## Mycolicibacterium smegmatis Large ribosomal subunit protein bL31 (rpmE) [A0R215]

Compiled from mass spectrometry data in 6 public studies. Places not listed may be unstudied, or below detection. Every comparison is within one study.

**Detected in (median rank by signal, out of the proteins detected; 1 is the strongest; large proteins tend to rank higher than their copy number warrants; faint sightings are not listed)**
cultured cells: rank 430 of 3200 (6 studies, 160 to 1700)

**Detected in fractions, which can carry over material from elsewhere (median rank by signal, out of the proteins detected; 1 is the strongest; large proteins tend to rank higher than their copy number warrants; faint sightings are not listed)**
cultured cells, ribosomes: rank 200 of 3100 (1 study)

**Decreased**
Mycolicibacterium smegmatis mc2155 wild-type cultures; zinc-limited vs zinc-replete medium: quantified only in WT zinc-replete (n=3)